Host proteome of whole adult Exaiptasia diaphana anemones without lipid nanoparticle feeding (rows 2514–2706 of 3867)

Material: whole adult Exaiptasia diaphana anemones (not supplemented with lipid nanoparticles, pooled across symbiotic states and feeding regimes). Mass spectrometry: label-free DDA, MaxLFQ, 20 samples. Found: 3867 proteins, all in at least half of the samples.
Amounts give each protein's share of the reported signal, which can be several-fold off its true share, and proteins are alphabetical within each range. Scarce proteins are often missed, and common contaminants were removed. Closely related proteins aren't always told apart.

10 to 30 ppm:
Eukaryotic translation initiation factor 4 gamma 1, partial (KXJ04845.1); hypothetical protein AC249_AIPGENE22414 (KXJ05080.1); Thimet oligopeptidase, partial (KXJ05226.1); Choline dehydrogenase, mitochondrial, partial (KXJ05253.1); hypothetical protein AC249_AIPGENE12630 (KXJ05282.1); Cytoplasmic dynein 1 heavy chain 1, partial (KXJ05331.1); hypothetical protein AC249_AIPGENE2429, partial (KXJ05790.1); UPF0577 protein KIAA1324 (KXJ06290.1).
Vesicular inhibitory amino acid transporter (KXJ06595.1); Coagulation factor VIII (KXJ06946.1); Protein turtle-like B (KXJ06961.1); Sulfotransferase 1C2 (KXJ07017.1); Endothelial lipase (KXJ07787.1); hypothetical protein AC249_AIPGENE27263 (KXJ07853.1); Nuclear cap-binding protein subunit 2 (KXJ08234.1); Eukaryotic translation initiation factor 4E-binding protein 1 (KXJ08268.1).
UPF0505 protein C16orf62-like (KXJ08557.1); Golgi-associated plant pathogenesis-related protein 1 (KXJ08636.1); Chromatin accessibility complex protein 1 (KXJ08902.1); Glutaredoxin-1 (KXJ09037.1); Endothelin-converting enzyme 2 (KXJ09155.1); putative pyridoxal 5'-phosphate synthase subunit PDX2 (KXJ09372.1); Nicotinate phosphoribosyltransferase (KXJ09592.1); Argininosuccinate lyase (KXJ09698.1).
Chymotrypsinogen B (KXJ09807.1); Mitochondrial substrate carrier family protein G (KXJ10242.1); Solute carrier family 12 member 2 (KXJ10394.1); Enhancer of mRNA-decapping protein 4 (KXJ10516.1); Urocanate hydratase (KXJ10560.1); N-chimaerin (KXJ10589.1); hypothetical protein AC249_AIPGENE26280 (KXJ10604.1); Arylsulfatase I (KXJ10697.1).
Double-stranded RNA-specific adenosine deaminase (KXJ10712.1); Peptide deformylase, mitochondrial (KXJ10940.1); hypothetical protein AC249_AIPGENE16205 (KXJ11000.1); UV excision repair protein RAD23-like B (KXJ11018.1); Beta-lactamase-like protein 2 (KXJ11081.1); Testican-2 (KXJ11398.1); Neuronal PAS domain-containing protein 3 (KXJ11614.1); COMM domain-containing protein 10 (KXJ11894.1).
SPRY domain-containing SOCS box protein 4 (KXJ11961.1); Uncharacterized protein K02A2.6 (KXJ12138.1); Very-long-chain 3-oxoacyl-CoA reductase (KXJ12174.1); Leucine-rich repeat protein soc-2-like (KXJ12194.1); Coagulation factor VIII (KXJ12313.1); hypothetical protein AC249_AIPGENE12703 (KXJ12321.1); Adenosine deaminase (KXJ12393.1); Acylpyruvase FAHD1, mitochondrial (KXJ12493.1).
Signal recognition particle 54 kDa protein (KXJ12640.1); Collagen alpha-1(XII) chain (KXJ12735.1); Aspartyl/asparaginyl beta-hydroxylase (KXJ12856.1); hypothetical protein AC249_AIPGENE11728 (KXJ12870.1); Neurocalcin-delta (KXJ13075.1); Tektin-2 (KXJ13215.1); Toxin CaTX-A (KXJ13435.1); Tetraspanin-33 (KXJ13453.1).
AT-rich interactive domain-containing protein 2 (KXJ13466.1); ADP-ribosylation factor 4 (KXJ13479.1); 6-phosphogluconolactonase (KXJ13585.1); Nicotinamide/nicotinic acid mononucleotide adenylyltransferase 1 (KXJ13696.1); Chitin synthase 6 (KXJ13807.1); Splicing factor 3B subunit 4 (KXJ14290.1); Glyoxylate reductase (KXJ14454.1); Myelin expression factor 2 (KXJ14908.1).
Thioredoxin domain-containing protein 12 (KXJ15023.1); TOM1-like protein 2, partial (KXJ15092.1); Filamin-A (KXJ15104.1); Cornifelin-like (KXJ15112.1); Cell cycle control protein 50A (KXJ15377.1); Protein quaking (KXJ15478.1); SWI/SNF-related matrix-associated actin-dependent regulator of chromatin subfamily A member 5 (KXJ15798.1); tRNA-splicing ligase RtcB-like (KXJ15883.1).
WASH complex subunit strumpellin (KXJ15993.1); Transcription elongation factor SPT5 (KXJ16029.1); SHC-transforming protein 1 (KXJ16117.1); Splicing factor 3B subunit 6 (KXJ16204.1); MICOS complex subunit MIC19 (KXJ16230.1); hypothetical protein AC249_AIPGENE9691 (KXJ16337.1); Superoxide dismutase (KXJ16556.1); Liprin-alpha-2 (KXJ16601.1).
Golgi-associated plant pathogenesis-related protein 1 (KXJ16607.1); Multivesicular body subunit 12B (KXJ16633.1); hypothetical protein AC249_AIPGENE12332 (KXJ17227.1); DnaJ-like subfamily C member 3 (KXJ17284.1); ATP-dependent (S)-NAD(P)H-hydrate dehydratase (KXJ17428.1); Rho GTPase-activating protein 10 (KXJ17430.1); Transmembrane protease serine 2 (KXJ17510.1); Potassium voltage-gated channel subfamily A member 2 (KXJ17568.1).
Coactosin-like protein (KXJ17685.1); Mucin-like protein (KXJ18123.1); Smoothelin (KXJ18379.1); Guanine nucleotide-binding protein G(i) subunit alpha-2 (KXJ18400.1); Shootin-1 (KXJ18405.1); Guanine nucleotide exchange factor MSS4 (KXJ18480.1); Homogentisate 1,2-dioxygenase (KXJ18764.1); hypothetical protein AC249_AIPGENE20185 (KXJ18859.1).
Glutathione S-transferase (KXJ19044.1); Multiple PDZ domain protein (KXJ19249.1); Protein NLRC5 (KXJ19281.1); Protein FAM151B (KXJ19300.1); putative splicing factor, arginine/serine-rich 7 (KXJ19301.1); Sarcosine dehydrogenase, mitochondrial (KXJ19417.1); hypothetical protein AC249_AIPGENE21510 (KXJ19778.1); Prostaglandin F synthase (KXJ19816.1).
putative imidazolonepropionase (KXJ19875.1); ADP-dependent glucokinase (KXJ19900.1); hypothetical protein AC249_AIPGENE17930 (KXJ20019.1); Hemicentin-2 (KXJ20020.1); Uncharacterized protein C05D11.1 (KXJ20315.1); Beta-galactosidase-1-like protein 2 (KXJ20417.1); Plasminogen (KXJ20740.1); Chymotrypsinogen B (KXJ20755.1).
hypothetical protein AC249_AIPGENE28908 (KXJ20913.1); Kynurenine formamidase (KXJ20957.1); 17-beta-hydroxysteroid dehydrogenase 14 (KXJ20962.1); Crk-like protein (KXJ20989.1); Protein phosphatase 1G (KXJ21189.1); Acidic skeletal organic matrix protein (KXJ21377.1); Xin actin-binding repeat-containing protein 2 (KXJ21403.1); Nuclear factor NF-kappa-B p105 subunit (KXJ21435.1).
Calcium-regulated heat stable protein 1 (KXJ21694.1); hypothetical protein AC249_AIPGENE12801 (KXJ21711.1); RNA-binding protein Musashi-like 2 (KXJ21789.1); Ferric-chelate reductase 1 (KXJ21944.1); Maestro heat-like repeat-containing protein family member 1 (KXJ22029.1); hypothetical protein AC249_AIPGENE3466 (KXJ22097.1); Interferon-induced protein 44-like (KXJ22133.1); L-galactose dehydrogenase (KXJ22220.1).
Forkhead box protein K1 (KXJ22763.1); Bifunctional epoxide hydrolase 2 (KXJ22899.1); Nicotinamide phosphoribosyltransferase (KXJ23009.1); Fragile X mental retardation protein 1-like A (KXJ23162.1); Peptidyl-prolyl cis-trans isomerase FKBP4 (KXJ23190.1); Structural maintenance of chromosomes protein 3 (KXJ23506.1); 14 kDa phosphohistidine phosphatase (KXJ23584.1); Cell division cycle 5-related protein (KXJ23705.1).
DnaJ-like subfamily B member 13 (KXJ23718.1); Katanin p60 ATPase-containing subunit A1 (KXJ23756.1); Vesicle-associated membrane protein 7 (KXJ23978.1); hypothetical protein AC249_AIPGENE25548 (KXJ24052.1); Glutathione synthetase (KXJ24353.1); Paired box protein Pax-6 (KXJ24478.1); Sushi, von Willebrand factor type A, EGF and pentraxin domain-containing protein 1 (KXJ24540.1); Gephyrin (KXJ24766.1).
Villin-3 (KXJ25052.1); putative phospholipid-transporting ATPase IF (KXJ25200.1); DNA-directed RNA polymerase II subunit RPB1 (KXJ25235.1); Group XV phospholipase A2 (KXJ25297.1); hypothetical protein AC249_AIPGENE6962 (KXJ25404.1); Dimethylaniline monooxygenase (KXJ25629.1); Trans-1,2-dihydrobenzene-1,2-diol dehydrogenase (KXJ25665.1); Dual 3',5'-cyclic-AMP and -GMP phosphodiesterase 11 (KXJ25833.1).
Ras-related protein Rab-9A (KXJ25869.1); hypothetical protein AC249_AIPGENE3384 (KXJ26174.1); 3-oxoacyl-[acyl-carrier-protein] reductase FabG (KXJ26403.1); Protein phosphatase 1H (KXJ26446.1); Anoctamin-5 (KXJ26583.1); GMP synthase [glutamine-hydrolyzing] (KXJ26663.1); Nuclear pore complex protein Nup93 (KXJ26896.1); Sushi, von Willebrand factor type A, EGF and pentraxin domain-containing protein 1 (KXJ27092.1).
Protein NLRC5 (KXJ27172.1); Unconventional myosin-If (KXJ27179.1); Exocyst complex component 5 (KXJ27246.1); NADPH-dependent pterin aldehyde reductase (KXJ27405.1); Afadin (KXJ27418.1); Sushi, von Willebrand factor type A, EGF and pentraxin domain-containing protein 1 (KXJ27482.1); DNA-(apurinic or apyrimidinic site) lyase (KXJ27510.1); Splicing factor 1 (KXJ27733.1).
MAM and LDL-receptor class A domain-containing protein 2 (KXJ27902.1); Ankyrin repeat domain-containing protein 13D (KXJ27946.1); Eukaryotic translation initiation factor 3 subunit K (KXJ28044.1); Eukaryotic translation initiation factor 3 subunit A (KXJ28122.1); Advillin (KXJ28376.1); COMM domain-containing protein 5 (KXJ28404.1); Coiled-coil domain-containing protein 22-like (KXJ28410.1); Histidine triad nucleotide-binding protein 2, mitochondrial (KXJ28495.1).
Mothers against decapentaplegic-like 3 (KXJ28546.1); Maltase-glucoamylase, intestinal (KXJ28629.1); Synaptobrevin-like YKT6 (KXJ28686.1); N-acylethanolamine-hydrolyzing acid amidase (KXJ28721.1); hypothetical protein AC249_AIPGENE4036 (KXJ28779.1); Switch-associated protein 70 (KXJ28917.1); Syntaxin (KXJ29073.1); Protein NLRC5 (KXJ29154.1).
Fibropellin-1 (KXJ29308.1); hypothetical protein AC249_AIPGENE29055 (KXJ29329.1); Mitotic checkpoint protein BUB3 (KXJ29585.1); Retinoschisin (KXJ29714.1); Porphobilinogen deaminase (KXJ29766.1); Leucine-rich repeat-containing protein 57 (KXJ29808.1); Toxin AvTX-60A (KXJ29911.1); CB1 cannabinoid receptor-interacting protein 1 (KXJ30025.1).
Selenide, water dikinase (KXJ30191.1).